Title: YKR011C (Uncharacterized protein YKR011C) in Saccharomyces cerevisiae

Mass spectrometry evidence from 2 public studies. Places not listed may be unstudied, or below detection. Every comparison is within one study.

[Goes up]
* Zeocin vs untreated, in wild-type cells, in chromatin fraction of alpha-factor G1-arrested Saccharomyces cerevisiae cells: 1.5-fold (n=3)
* 42 °C for 60 min vs 25 °C, Hsf1-depleted Msn2/4-deleted cells, in Saccharomyces cerevisiae cells: quantified only in Mutant pellet 42C (n=3)
* 37 °C for 60 min vs 25 °C, Hsf1-depleted Msn2/4-deleted cells, in Saccharomyces cerevisiae cells: quantified only in Mutant pellet 37C (n=3)
* Hsf1 depletion with Msn2/Msn4 deletion vs wild type, at 37 °C for 60 min, in Saccharomyces cerevisiae cells: quantified only in Mutant pellet 37C (n=3)
* Hsf1 depletion with Msn2/Msn4 deletion vs control strain, at 37 °C for 30 min, in Saccharomyces cerevisiae anchor-away strain cells: 8.8-fold (n=3)